# Oryza sativa LOC_Os10g28320 Auxin-induced protein PCNT115, putative, expressed

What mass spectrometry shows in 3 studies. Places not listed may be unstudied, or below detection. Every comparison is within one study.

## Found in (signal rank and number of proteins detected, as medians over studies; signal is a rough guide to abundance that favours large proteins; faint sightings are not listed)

• leaf (Oryza sativa with Magnaporthe oryzae) [rank 910 of 2300 (1 study)]
• leaf [rank 1500 of 4500 (2 studies, 670 to 2300)]
• shoot (Oryza sativa with Rhizoctonia solani) [rank 2300 of 4300 (1 study)]
• shoot [rank 2400 of 4300 (1 study)]